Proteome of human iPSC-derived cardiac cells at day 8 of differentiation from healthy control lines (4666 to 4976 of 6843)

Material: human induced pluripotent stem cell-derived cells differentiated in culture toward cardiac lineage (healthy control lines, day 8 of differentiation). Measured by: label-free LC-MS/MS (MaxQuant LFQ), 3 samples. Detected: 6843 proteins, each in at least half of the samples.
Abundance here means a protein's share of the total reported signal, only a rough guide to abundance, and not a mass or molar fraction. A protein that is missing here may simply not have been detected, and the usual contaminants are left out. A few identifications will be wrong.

Gene,Accession,Name,Share (ppm),Seen in
TTF2,Q9UNY4,Transcription termination factor 2,5.9,3/3
EGFL7,Q9UHF1,Epidermal growth factor-like protein 7,5.9,3/3
YIPF3,Q9GZM5,Protein YIPF3,5.9,3/3
PPP1R18,Q6NYC8,Phostensin,5.9,3/3
UBL4A,P11441,Ubiquitin-like protein 4A,5.9,3/3
BDH1,Q02338,"D-beta-hydroxybutyrate dehydrogenase, mitochondrial",5.9,3/3
RAB27A,P51159,Ras-related protein Rab-27A,5.9,3/3
STXBP1,P61764,Syntaxin-binding protein 1,5.9,3/3
SKP2,Q13309,S-phase kinase-associated protein 2,5.9,3/3
SLC5A6,Q9Y289,Sodium-dependent multivitamin transporter,5.9,2/3
B4GAT1,O43505,"Beta-1,4-glucuronyltransferase 1",5.9,3/3
ITPK1,Q13572,Inositol-tetrakisphosphate 1-kinase,5.9,3/3
TIMM29,Q9BSF4,Mitochondrial import inner membrane translocase subunit Tim29,5.9,3/3
SMPX,Q9UHP9,Small muscular protein,5.9,2/3
CACTIN,Q8WUQ7,Splicing factor Cactin,5.9,2/3
CPZ,Q66K79,Carboxypeptidase Z,5.9,3/3
TCF12,Q99081,Transcription factor 12,5.9,3/3
PNKD,Q8N490,Probable thioesterase PNKD,5.9,3/3
RAP1A,P62834,Ras-related protein Rap-1A,5.9,2/3
AGTRAP,Q6RW13,Type-1 angiotensin II receptor-associated protein,5.9,2/3
TRABD,Q9H4I3,TraB domain-containing protein,5.9,3/3
NMRAL1,Q9HBL8,NmrA-like family domain-containing protein 1,5.9,3/3
TRAFD1,O14545,TRAF-type zinc finger domain-containing protein 1,5.9,3/3
MICOS10,Q5TGZ0,MICOS complex subunit MIC10,5.9,2/3
XRN1,Q8IZH2,5'-3' exoribonuclease 1,5.9,3/3
PRKD1,Q15139,Serine/threonine-protein kinase D1,5.9,3/3
FOXK2,Q01167,Forkhead box protein K2,5.9,3/3
ATP6V0C,P27449,V-type proton ATPase 16 kDa proteolipid subunit c,5.9,3/3
MLLT11,Q13015,Protein AF1q,5.9,3/3
CRELD2,Q6UXH1,Protein disulfide isomerase CRELD2,5.9,3/3
CYFIP2,Q96F07,Cytoplasmic FMR1-interacting protein 2,5.9,3/3
BABAM1,Q9NWV8,BRISC and BRCA1-A complex member 1,5.9,3/3
BMP5,P22003,Bone morphogenetic protein 5,5.8,3/3
ITPR2,Q14571,"Inositol 1,4,5-trisphosphate-gated calcium channel ITPR2",5.8,3/3
SERPING1,P05155,Plasma protease C1 inhibitor,5.8,2/3
SNAP29,O95721,Synaptosomal-associated protein 29,5.8,3/3
DHX8,Q14562,ATP-dependent RNA helicase DHX8,5.8,3/3
PEX13,Q92968,Peroxisomal membrane protein PEX13,5.8,3/3
EPDR1,Q9UM22,Mammalian ependymin-related protein 1,5.8,3/3
BRAF,P15056,Serine/threonine-protein kinase B-raf,5.8,3/3
ALG10/ALG10B,Q5BKT4,"Dol-P-Glc:Glc(2)Man(9)GlcNAc(2)-PP-Dol alpha-1,2-glucosyltransferase",5.8,3/3
COQ8B,Q96D53,"Atypical kinase COQ8B, mitochondrial",5.8,3/3
CYP2U1,Q7Z449,Cytochrome P450 2U1,5.8,3/3
DNAJB14,Q8TBM8,DnaJ homolog subfamily B member 14,5.8,3/3
GMEB1,Q9Y692,Glucocorticoid modulatory element-binding protein 1,5.8,3/3
SCMH1,Q96GD3,Polycomb protein SCMH1,5.8,3/3
UBE2T,Q9NPD8,Ubiquitin-conjugating enzyme E2 T,5.8,3/3
SDHD,O14521,"Succinate dehydrogenase [ubiquinone] cytochrome b small subunit, mitochondrial",5.8,3/3
PRMT3,O60678,Protein arginine N-methyltransferase 3,5.8,3/3
PRTFDC1,Q9NRG1,Phosphoribosyltransferase domain-containing protein 1,5.8,3/3
DEF6,Q9H4E7,Differentially expressed in FDCP 6 homolog,5.8,3/3
HVCN1,Q96D96,Voltage-gated hydrogen channel 1,5.8,3/3
CEP43,O95684,Centrosomal protein 43,5.8,3/3
GGT7,Q9UJ14,Glutathione hydrolase 7,5.8,3/3
NKTR,P30414,NK-tumor recognition protein,5.7,3/3
PRKAB2,O43741,5'-AMP-activated protein kinase subunit beta-2,5.7,3/3
UCKL1,Q9NWZ5,Uridine-cytidine kinase-like 1,5.7,3/3
ENPP1,P22413,Ectonucleotide pyrophosphatase/phosphodiesterase family member 1,5.7,3/3
CYP1B1,Q16678,Cytochrome P450 1B1,5.7,3/3
TRIM27,P14373,Zinc finger protein RFP,5.7,3/3
DDX28,Q9NUL7,Probable ATP-dependent RNA helicase DDX28,5.7,3/3
DNAJB4,Q9UDY4,DnaJ homolog subfamily B member 4,5.7,3/3
SNIP1,Q8TAD8,Smad nuclear-interacting protein 1,5.7,3/3
BUB1,O43683,Mitotic checkpoint serine/threonine-protein kinase BUB1,5.7,3/3
AFAP1L2,Q8N4X5,Actin filament-associated protein 1-like 2,5.7,3/3
SESTD1,Q86VW0,SEC14 domain and spectrin repeat-containing protein 1,5.7,3/3
CEPT1,Q9Y6K0,Choline/ethanolaminephosphotransferase 1,5.7,3/3
NCS1,P62166,Neuronal calcium sensor 1,5.7,3/3
INTS6L,Q5JSJ4,Integrator complex subunit 6-like,5.7,3/3
YBEY,P58557,Endoribonuclease YbeY,5.7,3/3
SPNS1,Q9H2V7,Protein spinster homolog 1,5.7,3/3
VPS41,P49754,Vacuolar protein sorting-associated protein 41 homolog,5.7,3/3
KCTD15,Q96SI1,BTB/POZ domain-containing protein KCTD15,5.7,3/3
INTS8,Q75QN2,Integrator complex subunit 8,5.7,3/3
MARCHF5,Q9NX47,E3 ubiquitin-protein ligase MARCHF5,5.7,3/3
RCC1L,Q96I51,RCC1-like G exchanging factor-like protein,5.7,3/3
PRXL2B,Q8TBF2,Prostamide/prostaglandin F synthase,5.7,3/3
HAUS5,O94927,HAUS augmin-like complex subunit 5,5.6,3/3
ZFP36L1,Q07352,mRNA decay activator protein ZFP36L1,5.6,3/3
NAPRT,Q6XQN6,Nicotinate phosphoribosyltransferase,5.6,3/3
FAF1,Q9UNN5,FAS-associated factor 1,5.6,3/3
GTF2IRD1,Q9UHL9,General transcription factor II-I repeat domain-containing protein 1,5.6,3/3
UGGT2,Q9NYU1,UDP-glucose:glycoprotein glucosyltransferase 2,5.6,3/3
CCNB1,P14635,G2/mitotic-specific cyclin-B1,5.6,3/3
PIGU,Q9H490,GPI-anchor transamidase component PIGU,5.6,3/3
PSMG2,Q969U7,Proteasome assembly chaperone 2,5.6,3/3
NAB2,Q15742,NGFI-A-binding protein 2,5.6,3/3
MRPS12,O15235,Small ribosomal subunit protein uS12m,5.6,2/3
DCHS1,Q96JQ0,Protocadherin-16,5.6,2/3
CLIP2,Q9UDT6,CAP-Gly domain-containing linker protein 2,5.6,3/3
TGFB1,P01137,Transforming growth factor beta-1 proprotein,5.6,3/3
ZNF281,Q9Y2X9,Zinc finger protein 281,5.6,3/3
GSDMD,P57764,Gasdermin-D,5.6,3/3
CCNL1,Q9UK58,Cyclin-L1,5.6,3/3
GSTCD,Q8NEC7,Glutathione S-transferase C-terminal domain-containing protein,5.6,3/3
OVCA2,Q8WZ82,Esterase OVCA2,5.6,3/3
QSER1,Q2KHR3,Glutamine and serine-rich protein 1,5.6,3/3
ZFYVE16,Q7Z3T8,Zinc finger FYVE domain-containing protein 16,5.6,3/3
PPL,O60437,Periplakin,5.5,3/3
LRIG3,Q6UXM1,Leucine-rich repeats and immunoglobulin-like domains protein 3,5.5,3/3
CDK16,Q00536,Cyclin-dependent kinase 16,5.5,3/3
SMAD3,P84022,Mothers against decapentaplegic homolog 3,5.5,3/3
SCAMP4,Q969E2,Secretory carrier-associated membrane protein 4,5.5,2/3
SBNO1,A3KN83,Protein strawberry notch homolog 1,5.5,3/3
ZNF460,Q14592,Zinc finger protein 460,5.5,3/3
CCNT1,O60563,Cyclin-T1,5.5,3/3
NFKB2,Q00653,Nuclear factor NF-kappa-B p100 subunit,5.5,3/3
PLEKHM2,Q8IWE5,Pleckstrin homology domain-containing family M member 2,5.5,3/3
ATG9A,Q7Z3C6,Autophagy-related protein 9A,5.5,3/3
SLC29A1,Q99808,Equilibrative nucleoside transporter 1,5.5,3/3
NAALAD2,Q9Y3Q0,N-acetylated-alpha-linked acidic dipeptidase 2,5.5,3/3
METTL9,Q9H1A3,Protein-L-histidine N-pros-methyltransferase,5.5,3/3
NARS,K7ENF0,,5.5,3/3
MRPL54,Q6P161,Large ribosomal subunit protein mL54,5.5,3/3
BRPF1,P55201,Peregrin,5.5,3/3
SLC12A9,Q9BXP2,Solute carrier family 12 member 9,5.5,3/3
GDE1,Q9NZC3,Glycerophosphodiester phosphodiesterase 1,5.5,3/3
C8orf33,Q9H7E9,UPF0488 protein C8orf33,5.5,3/3
PLCB3,Q01970,"1-phosphatidylinositol 4,5-bisphosphate phosphodiesterase beta-3",5.5,3/3
DGKZ,Q13574,Diacylglycerol kinase zeta,5.5,3/3
CDK4,P11802,Cyclin-dependent kinase 4,5.5,3/3
ATOX1,O00244,Copper transport protein ATOX1,5.5,3/3
RANBP9,Q96S59,Ran-binding protein 9,5.5,3/3
SPR,P35270,Sepiapterin reductase,5.5,3/3
DDX49,Q9Y6V7,Probable ATP-dependent RNA helicase DDX49,5.5,3/3
MORC3,Q14149,MORC family CW-type zinc finger protein 3,5.5,3/3
MPC2,O95563,Mitochondrial pyruvate carrier 2,5.4,3/3
TGFBRAP1,Q8WUH2,Transforming growth factor-beta receptor-associated protein 1,5.4,3/3
WDR45B,Q5MNZ6,WD repeat domain phosphoinositide-interacting protein 3,5.4,3/3
POMP,Q9Y244,Proteasome maturation protein,5.4,3/3
ECSIT,Q9BQ95,"Evolutionarily conserved signaling intermediate in Toll pathway, mitochondrial",5.4,3/3
MED18,Q9BUE0,Mediator of RNA polymerase II transcription subunit 18,5.4,3/3
FCF1,Q9Y324,rRNA-processing protein FCF1 homolog,5.4,3/3
KIF5A,Q12840,Kinesin heavy chain isoform 5A,5.4,3/3
TET1,Q8NFU7,Methylcytosine dioxygenase TET1,5.4,3/3
RAI1,Q7Z5J4,Retinoic acid-induced protein 1,5.4,3/3
ZNF787,Q6DD87,Zinc finger protein 787,5.4,3/3
COMMD1,Q8N668,COMM domain-containing protein 1,5.4,3/3
CENPK,Q9BS16,Centromere protein K,5.4,3/3
AGPAT3,Q9NRZ7,1-acyl-sn-glycerol-3-phosphate acyltransferase gamma,5.4,3/3
NEPRO,Q6NW34,Nucleolus and neural progenitor protein,5.4,3/3
CNTNAP2,Q9UHC6,Contactin-associated protein-like 2,5.4,3/3
ASPSCR1,Q9BZE9,Tether containing UBX domain for GLUT4,5.4,3/3
LIMD2,Q9BT23,LIM domain-containing protein 2,5.4,3/3
TCEAL4,Q96EI5,Transcription elongation factor A protein-like 4,5.4,3/3
FKBP15,Q5T1M5,FK506-binding protein 15,5.4,3/3
SLC35F6,Q8N357,Solute carrier family 35 member F6,5.4,3/3
CXorf38,Q8TB03,Uncharacterized protein CXorf38,5.4,3/3
HSPBAP1,Q96EW2,HSPB1-associated protein 1,5.4,3/3
MAP2K7,O14733,Dual specificity mitogen-activated protein kinase kinase 7,5.3,3/3
EHBP1,Q8NDI1,EH domain-binding protein 1,5.3,3/3
HSD17B8,Q92506,(3R)-3-hydroxyacyl-CoA dehydrogenase,5.3,3/3
ACP3,P15309,Prostatic acid phosphatase,5.3,3/3
WDR13,Q9H1Z4,WD repeat-containing protein 13,5.3,3/3
HEATR6,Q6AI08,HEAT repeat-containing protein 6,5.3,3/3
FXYD6,Q9H0Q3,FXYD domain-containing ion transport regulator 6,5.3,3/3
TTI2,Q6NXR4,TELO2-interacting protein 2,5.3,3/3
STAM2,O75886,Signal transducing adapter molecule 2,5.3,2/3
PSTPIP2,Q9H939,Proline-serine-threonine phosphatase-interacting protein 2,5.3,3/3
SPRY4,Q9C004,Protein sprouty homolog 4,5.3,3/3
SNX8,Q9Y5X2,Sorting nexin-8,5.3,3/3
SDE2,Q6IQ49,Splicing regulator SDE2,5.3,3/3
KDM5D,Q9BY66,Lysine-specific demethylase 5D,5.3,3/3
NOM1,Q5C9Z4,Nucleolar MIF4G domain-containing protein 1,5.3,3/3
RANBP6,O60518,Ran-binding protein 6,5.3,3/3
CENPH,Q9H3R5,Centromere protein H,5.3,3/3
CIAO2A,Q9H5X1,Cytosolic iron-sulfur assembly component 2A,5.3,3/3
ANAPC5,Q9UJX4,Anaphase-promoting complex subunit 5,5.3,3/3
USF2,Q15853,Upstream stimulatory factor 2,5.3,3/3
ABCD1,P33897,ATP-binding cassette sub-family D member 1,5.3,3/3
SYNGR1,O43759,Synaptogyrin-1,5.3,3/3
DERPC,P0CG12,Decreased expression in renal and prostate cancer protein,5.3,3/3
KANSL3,Q9P2N6,KAT8 regulatory NSL complex subunit 3,5.3,3/3
HAX1,O00165,HCLS1-associated protein X-1,5.3,3/3
C3orf38,Q5JPI3,Uncharacterized protein C3orf38,5.3,3/3
CCDC97,Q96F63,Coiled-coil domain-containing protein 97,5.2,3/3
TRPT1,Q86TN4,tRNA 2'-phosphotransferase 1,5.2,3/3
UBR2,Q8IWV8,E3 ubiquitin-protein ligase UBR2,5.2,3/3
INHBE,P58166,Inhibin beta E chain,5.2,3/3
SLFN13,Q68D06,Schlafen family member 13,5.2,3/3
FLRT3,Q9NZU0,Leucine-rich repeat transmembrane protein FLRT3,5.2,3/3
TXNDC15,Q96J42,Thioredoxin domain-containing protein 15,5.2,3/3
C11orf68,Q9H3H3,UPF0696 protein C11orf68,5.2,3/3
KCT2,Q8NC54,Keratinocyte-associated transmembrane protein 2,5.2,3/3
ARHGAP12,Q8IWW6,Rho GTPase-activating protein 12,5.2,3/3
PSMG4,Q5JS54,Proteasome assembly chaperone 4,5.2,3/3
COX15,Q7KZN9,Heme A synthase COX15,5.2,3/3
ABCC1,P33527,Multidrug resistance-associated protein 1,5.2,3/3
CBX8,Q9HC52,Chromobox protein homolog 8,5.2,3/3
NAA30,Q147X3,N-alpha-acetyltransferase 30,5.2,3/3
NAA20,P61599,N-alpha-acetyltransferase 20,5.2,3/3
FAH,P16930,Fumarylacetoacetase,5.2,3/3
SH3BGRL2,Q9UJC5,SH3 domain-binding glutamic acid-rich-like protein 2,5.2,3/3
PDE6D,O43924,"Retinal rod rhodopsin-sensitive cGMP 3',5'-cyclic phosphodiesterase subunit delta",5.2,3/3
TBPL1,P62380,TATA box-binding protein-like 1,5.2,3/3
PLPP3,O14495,Phospholipid phosphatase 3,5.2,3/3
SLC39A6,Q13433,Zinc transporter ZIP6,5.2,3/3
BNIP3,Q12983,BCL2/adenovirus E1B 19 kDa protein-interacting protein 3,5.2,3/3
RAB2B,Q8WUD1,Ras-related protein Rab-2B,5.2,3/3
RRM2,P31350,Ribonucleoside-diphosphate reductase subunit M2,5.2,2/3
PGAP1,Q75T13,GPI inositol-deacylase,5.2,3/3
ACBD5,Q5T8D3,Acyl-CoA-binding domain-containing protein 5,5.2,3/3
MED6,O75586,Mediator of RNA polymerase II transcription subunit 6,5.2,3/3
WBP2,Q969T9,WW domain-binding protein 2,5.2,3/3
SARDH,Q9UL12,"Sarcosine dehydrogenase, mitochondrial",5.2,3/3
HSPB8,Q9UJY1,Heat shock protein beta-8,5.2,3/3
SPINDOC,Q9BUA3,Spindlin interactor and repressor of chromatin-binding protein,5.1,3/3
EPHB4,P54760,Ephrin type-B receptor 4,5.1,3/3
CCNL2,Q96S94,Cyclin-L2,5.1,3/3
TFB2M,Q9H5Q4,"Dimethyladenosine transferase 2, mitochondrial",5.1,3/3
SH3BGR,P55822,SH3 domain-binding glutamic acid-rich protein,5.1,2/3
ATAT1,Q5SQI0,Alpha-tubulin N-acetyltransferase 1,5.1,3/3
NCOA2,Q15596,Nuclear receptor coactivator 2,5.1,3/3
PKD2,Q13563,Polycystin-2,5.1,3/3
LIMD1,Q9UGP4,LIM domain-containing protein 1,5.1,3/3
NLGN4X/NLGN4Y,Q8N0W4,"Neuroligin-4, X-linked",5.1,3/3
GINS4,Q9BRT9,DNA replication complex GINS protein SLD5,5.1,3/3
IGFBP3,P17936,Insulin-like growth factor-binding protein 3,5.1,2/3
ANO5,Q75V66,Anoctamin-5,5.1,3/3
ZNF652,Q9Y2D9,Zinc finger protein 652,5.1,3/3
LPCAT4,Q643R3,Lysophospholipid acyltransferase LPCAT4,5.1,3/3
PEG10,Q86TG7,Retrotransposon-derived protein PEG10,5.1,3/3
ARHGEF17,Q96PE2,Rho guanine nucleotide exchange factor 17,5.1,3/3
CPNE2,Q96FN4,Copine-2,5.1,3/3
MSRB3,Q8IXL7,Methionine-R-sulfoxide reductase B3,5.1,3/3
COA7,Q96BR5,Cytochrome c oxidase assembly factor 7,5,3/3
MRS2,Q9HD23,"Magnesium transporter MRS2 homolog, mitochondrial",5,3/3
VAMP2,P63027,Vesicle-associated membrane protein 2,5,3/3
IFIT5,Q13325,Interferon-induced protein with tetratricopeptide repeats 5,5,3/3
IPMK,Q8NFU5,Inositol polyphosphate multikinase,5,2/3
GAL,P22466,Galanin peptides,5,3/3
SELENOT,P62341,Thioredoxin reductase-like selenoprotein T,5,3/3
CSNK1G3,Q9Y6M4,Casein kinase I isoform gamma-3,5,3/3
SYF2,O95926,Pre-mRNA-splicing factor SYF2,5,2/3
RAMAC,Q9BTL3,RNA guanine-N7 methyltransferase activating subunit,5,2/3
CDCA2,Q69YH5,Cell division cycle-associated protein 2,5,3/3
SHC1,P29353,SHC-transforming protein 1,5,3/3
VPS72,Q15906,Vacuolar protein sorting-associated protein 72 homolog,5,3/3
ANTXR1,Q9H6X2,Anthrax toxin receptor 1,5,3/3
CAV1,Q03135,Caveolin-1,5,3/3
DCP1B,Q8IZD4,mRNA-decapping enzyme 1B,5,3/3
SMAD1,Q15797,Mothers against decapentaplegic homolog 1,5,3/3
EEF2K,O00418,Eukaryotic elongation factor 2 kinase,5,3/3
C12orf57,Q99622,Protein C10,5,3/3
EHBP1L1,Q8N3D4,EH domain-binding protein 1-like protein 1,5,2/3
PARS2,Q7L3T8,"Probable proline--tRNA ligase, mitochondrial",5,3/3
DENND5B,Q6ZUT9,DENN domain-containing protein 5B,5,3/3
TBCC,Q15814,Tubulin-specific chaperone C,5,3/3
RXRA,P19793,Retinoic acid receptor RXR-alpha,5,3/3
MZT2B/MZT2A,Q6NZ67,Mitotic-spindle organizing protein 2B,5,3/3
ACYP1,P07311,Acylphosphatase-1,5,3/3
HAUS4,Q9H6D7,HAUS augmin-like complex subunit 4,4.9,3/3
PIR,O00625,Pirin,4.9,3/3
VPS39,Q96JC1,Vam6/Vps39-like protein,4.9,3/3
MOCS2,O96007,Molybdopterin synthase catalytic subunit,4.9,3/3
PEX1,O43933,Peroxisomal ATPase PEX1,4.9,3/3
SLC34A2,O95436,Sodium-dependent phosphate transport protein 2B,4.9,2/3
ZNF146,Q15072,Zinc finger protein OZF,4.9,3/3
NOPCHAP1,Q8N5I9,NOP protein chaperone 1,4.9,3/3
DPY19L3,Q6ZPD9,Protein C-mannosyl-transferase DPY19L3,4.9,3/3
SYNRG,Q9UMZ2,Synergin gamma,4.9,3/3
DGUOK,Q16854,"Deoxyguanosine kinase, mitochondrial",4.9,2/3
TRAF6,Q9Y4K3,TNF receptor-associated factor 6,4.9,3/3
APOBEC3C,Q9NRW3,DNA dC->dU-editing enzyme APOBEC-3C,4.9,3/3
OSGEPL1,Q9H4B0,"tRNA N6-adenosine threonylcarbamoyltransferase, mitochondrial",4.9,3/3
ZCCHC17,Q9NP64,Zinc finger CCHC domain-containing protein 17,4.9,3/3
POMT1,Q9Y6A1,Protein O-mannosyl-transferase 1,4.9,3/3
EHD3,Q9NZN3,EH domain-containing protein 3,4.9,3/3
CEP85,Q6P2H3,Centrosomal protein of 85 kDa,4.9,3/3
SMIM12,Q96EX1,Small integral membrane protein 12,4.9,3/3
SRSF12,Q8WXF0,Serine/arginine-rich splicing factor 12,4.9,3/3
IGFBP2,P18065,Insulin-like growth factor-binding protein 2,4.9,2/3
AAGAB,Q6PD74,Alpha- and gamma-adaptin-binding protein p34,4.9,3/3
RSBN1L,Q6PCB5,Lysine-specific demethylase RSBN1L,4.9,3/3
CEP41,Q9BYV8,Centrosomal protein of 41 kDa,4.9,3/3
ATE1,O95260,Arginyl-tRNA--protein transferase 1,4.9,3/3
RNF138,Q8WVD3,E3 ubiquitin-protein ligase RNF138,4.9,3/3
PAN3,Q58A45,PAN2-PAN3 deadenylation complex subunit PAN3,4.9,3/3
TMT1A,Q9H8H3,Thiol S-methyltransferase TMT1A,4.9,3/3
POP7,O75817,Ribonuclease P protein subunit p20,4.9,3/3
FNTB,P49356,Protein farnesyltransferase subunit beta,4.9,3/3
SNRNP27,Q8WVK2,U4/U6.U5 small nuclear ribonucleoprotein 27 kDa protein,4.9,3/3
PTAR1,Q7Z6K3,Protein prenyltransferase alpha subunit repeat-containing protein 1,4.9,3/3
SYVN1,Q86TM6,E3 ubiquitin-protein ligase synoviolin,4.9,3/3
TAF10,Q12962,Transcription initiation factor TFIID subunit 10,4.9,3/3
MRPL35,Q9NZE8,Large ribosomal subunit protein bL35m,4.9,3/3
ENDOG,Q14249,"Endonuclease G, mitochondrial",4.9,3/3
EOMES,O95936,Eomesodermin homolog,4.9,3/3
FREM2,Q5SZK8,FRAS1-related extracellular matrix protein 2,4.8,3/3
DOCK11,Q5JSL3,Dedicator of cytokinesis protein 11,4.8,3/3
GATA6,Q92908,Transcription factor GATA-6,4.8,3/3
CCDC12,Q8WUD4,Coiled-coil domain-containing protein 12,4.8,2/3
ZKSCAN8,Q15776,Zinc finger protein with KRAB and SCAN domains 8,4.8,3/3
THG1L,Q9NWX6,Probable tRNA(His) guanylyltransferase,4.8,3/3
SCLY,Q96I15,Selenocysteine lyase,4.8,3/3
POLR2D,O15514,DNA-directed RNA polymerase II subunit RPB4,4.8,3/3
FSD1,Q9BTV5,Fibronectin type III and SPRY domain-containing protein 1,4.8,3/3
AMOTL1,Q8IY63,Angiomotin-like protein 1,4.8,3/3
ZNF516,Q92618,Zinc finger protein 516,4.8,3/3
DAPK1,P53355,Death-associated protein kinase 1,4.8,3/3
VPS26C,O14972,Vacuolar protein sorting-associated protein 26C,4.8,3/3
EXT2,Q93063,Exostosin-2,4.8,3/3
SLC7A1,P30825,High affinity cationic amino acid transporter 1,4.8,3/3
GPRC5C,Q9NQ84,G-protein coupled receptor family C group 5 member C,4.8,3/3
AP1S2,P56377,AP-1 complex subunit sigma-2,4.8,3/3
KIRREL1,Q96J84,Kin of IRRE-like protein 1,4.8,3/3
DIXDC1,Q155Q3,Dixin,4.8,3/3
POLG2,Q9UHN1,DNA polymerase subunit gamma-2,4.8,3/3
INPP5B,P32019,"Type II inositol 1,4,5-trisphosphate 5-phosphatase",4.8,3/3
SUOX,P51687,"Sulfite oxidase, mitochondrial",4.8,2/3
DAB2,P98082,Disabled homolog 2,4.8,2/3